**Positive-mode metabolite profile of mouse kidney from Tam-Cre;Pkd1 control mice given scrambled antisense oligonucleotide**

Kidneys came from control littermates in a tamoxifen-inducible Pkd1 polycystic kidney disease model that did not develop cysts. The mice received a non-targeting (scrambled) antisense oligonucleotide by intraperitoneal injection, the same regimen used for the Asns-targeting oligonucleotide in treated animals. Kidneys were perfused with PBS, snap-frozen, ground and extracted in cold methanol:acetonitrile:water, and the extracts were analysed by targeted LC-MS in positive ion mode.

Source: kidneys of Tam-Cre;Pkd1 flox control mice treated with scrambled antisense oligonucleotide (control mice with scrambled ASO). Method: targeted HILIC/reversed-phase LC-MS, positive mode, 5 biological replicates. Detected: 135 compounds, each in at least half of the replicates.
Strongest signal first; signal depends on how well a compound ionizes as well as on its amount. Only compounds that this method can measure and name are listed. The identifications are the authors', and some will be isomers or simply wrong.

{"rank": 1, "compound": "CAR 2:0"}
{"rank": 2, "compound": "Carnitine"}
{"rank": 3, "compound": "Valine"}
{"rank": 4, "compound": "AMP"}
{"rank": 5, "compound": "Choline"}
{"rank": 6, "compound": "Creatine"}
{"rank": 7, "compound": "Glutamic acid"}
{"rank": 8, "compound": "Leucine"}
{"rank": 9, "compound": "CAR 16:0"}
{"rank": 10, "compound": "CAR 3:0"}
{"rank": 11, "compound": "CAR 18:2"}
{"rank": 12, "compound": "Guanidoacetic acid"}
{"rank": 13, "compound": "Alanine"}
{"rank": 14, "compound": "CAR 14:0"}
{"rank": 15, "compound": "5'-Methylthioadenosine"}
{"rank": 16, "compound": "Homocysteine or Hypoxanthine"}
{"rank": 17, "compound": "CAR 18:1"}
{"rank": 18, "compound": "CAR 16:1"}
{"rank": 19, "compound": "Aspartic acid"}
{"rank": 20, "compound": "CAR 4:0"}
{"rank": 21, "compound": "Proline"}
{"rank": 22, "compound": "IMP"}
{"rank": 23, "compound": "Tryptophan"}
{"rank": 24, "compound": "CAR 12:1"}
{"rank": 25, "compound": "Adenosine"}
{"rank": 26, "compound": "Sphingosine"}
{"rank": 27, "compound": "Nicotinamide"}
{"rank": 28, "compound": "Glutamine"}
{"rank": 29, "compound": "CAR 5:0;OH"}
{"rank": 30, "compound": "Glycine"}
{"rank": 31, "compound": "Creatinine"}
{"rank": 32, "compound": "Threonine"}
{"rank": 33, "compound": "Isoleucine"}
{"rank": 34, "compound": "CAR 6:0"}
{"rank": 35, "compound": "CAR 12:0"}
{"rank": 36, "compound": "CAR 14:1"}
{"rank": 37, "compound": "CAR 16:2"}
{"rank": 38, "compound": "Indole-3-acetic acid"}
{"rank": 39, "compound": "N6,N6,N6-Trimethyllysine"}
{"rank": 40, "compound": "Lysine"}
{"rank": 41, "compound": "S-Adenosylhomocysteine"}
{"rank": 42, "compound": "CAR 5:0"}
{"rank": 43, "compound": "CAR 8:0"}
{"rank": 44, "compound": "Methylglutarylcarnitine"}
{"rank": 45, "compound": "Cysteinylglycine"}
{"rank": 46, "compound": "Arginine"}
{"rank": 47, "compound": "Histidine"}
{"rank": 48, "compound": "CAR 16:0;OH"}
{"rank": 49, "compound": "CAR 18:3"}
{"rank": 50, "compound": "Xanthine"}
{"rank": 51, "compound": "gamma-Glutamylcysteine"}
{"rank": 52, "compound": "CAR 18:0"}
{"rank": 53, "compound": "CAR 18:1;O"}
{"rank": 54, "compound": "CAR 10:0"}
{"rank": 55, "compound": "Tyrosine"}
{"rank": 56, "compound": "Serine"}
{"rank": 57, "compound": "N1-Acetylspermidine"}
{"rank": 58, "compound": "Dimethylglycine"}
{"rank": 59, "compound": "Phenylalanine"}
{"rank": 60, "compound": "Anthranilic acid"}
{"rank": 61, "compound": "Guanosine"}
{"rank": 62, "compound": "CAR 12:0;DC"}
{"rank": 63, "compound": "ADP"}
{"rank": 64, "compound": "ADMA"}
{"rank": 65, "compound": "Isobutyrylcarnitine"}
{"rank": 66, "compound": "Asparagine"}
{"rank": 67, "compound": "Guanine"}
{"rank": 68, "compound": "Citrulline"}
{"rank": 69, "compound": "5-Hydroxyisouric acid"}
{"rank": 70, "compound": "CAR 14:0;OH"}
{"rank": 71, "compound": "CDP-choline"}
{"rank": 72, "compound": "CAR 16:1;O"}
{"rank": 73, "compound": "trans-4-Hydroxyproline"}
{"rank": 74, "compound": "Epinephrine"}
{"rank": 75, "compound": "Kynurenic acid"}
{"rank": 76, "compound": "Methylmalonylcarnitine"}
{"rank": 77, "compound": "Spermidine"}
{"rank": 78, "compound": "Adenine"}
{"rank": 79, "compound": "CAR 15:0;O"}
{"rank": 80, "compound": "5,6-Dihydrouracil"}
{"rank": 81, "compound": "gamma-Glutamylalanine"}
{"rank": 82, "compound": "gamma-Glutamylglutamine"}
{"rank": 83, "compound": "CAR 15:0"}
{"rank": 84, "compound": "CAR 3:0;DC"}
{"rank": 85, "compound": "CAR 3:1"}
{"rank": 86, "compound": "CAR 22:5"}
{"rank": 87, "compound": "Carnosine"}
{"rank": 88, "compound": "CAR 14:1;O"}
{"rank": 89, "compound": "CAR 8:0;OH"}
{"rank": 90, "compound": "CAR 12:0;OH"}
{"rank": 91, "compound": "Cholesterol"}
{"rank": 92, "compound": "Riboflavin"}
{"rank": 93, "compound": "Ornithine"}
{"rank": 94, "compound": "Methionine"}
{"rank": 95, "compound": "CAR 8:1"}
{"rank": 96, "compound": "Pyridoxamine 5'-phosphate"}
{"rank": 97, "compound": "N6-Methyllysine"}
{"rank": 98, "compound": "Cysteine"}
{"rank": 99, "compound": "S-Adenosylmethionine"}
{"rank": 100, "compound": "CAR 5:1"}
{"rank": 101, "compound": "N-Amidinoaspartic acid"}
{"rank": 102, "compound": "Putrescine"}
{"rank": 103, "compound": "Pantetheine 4'-phosphate"}
{"rank": 104, "compound": "Nonanoylcarnitine"}
{"rank": 105, "compound": "Pyridoxal"}
{"rank": 106, "compound": "N-Carbamylglutamic acid"}
{"rank": 107, "compound": "4-Acetamidobutanoic acid"}
{"rank": 108, "compound": "5-Hydroxyindoleacetic acid"}
{"rank": 109, "compound": "Nicotinic acid"}
{"rank": 110, "compound": "Spermine"}
{"rank": 111, "compound": "CAR 17:0"}
{"rank": 112, "compound": "N-Acetylglucosamine"}
{"rank": 113, "compound": "CAR 3:0;OH"}
{"rank": 114, "compound": "Thymidine"}
{"rank": 115, "compound": "Cytosine"}
{"rank": 116, "compound": "Cystine"}
{"rank": 117, "compound": "Methionine sulfoxide"}
{"rank": 118, "compound": "Uracil"}
{"rank": 119, "compound": "Indoxyl"}
{"rank": 120, "compound": "CAR 7:0;diacid"}
{"rank": 121, "compound": "CAR 6:0;OH"}
{"rank": 122, "compound": "CAR 20:0"}
{"rank": 123, "compound": "N-Acetylaspartic acid"}
{"rank": 124, "compound": "Allantoic acid"}
{"rank": 125, "compound": "Thymine"}
{"rank": 126, "compound": "Pantetheine"}
{"rank": 127, "compound": "Glucosamine 1-phosphate"}
{"rank": 128, "compound": "4'-Phosphopantothenic acid"}
{"rank": 129, "compound": "Mevalonic acid"}
{"rank": 130, "compound": "N4-(Acetyl-beta-glucosaminyl)asparagine"}
{"rank": 131, "compound": "Indole"}
{"rank": 132, "compound": "N-Acylglutamic acid"}
{"rank": 133, "compound": "N-Acetylleucyl-leucine"}
{"rank": 134, "compound": "N-Carbamoylaspartic acid"}
{"rank": 135, "compound": "Kynurenine"}

Acetylcarnitine and free carnitine rank highest, with many other acylcarnitines further down the list, consistent with the kidney's heavy reliance on fatty acid oxidation and its reabsorption of carnitine. Guanidinoacetic acid and creatine both rank high, fitting the kidney's role as the main site of guanidinoacetate synthesis in creatine production.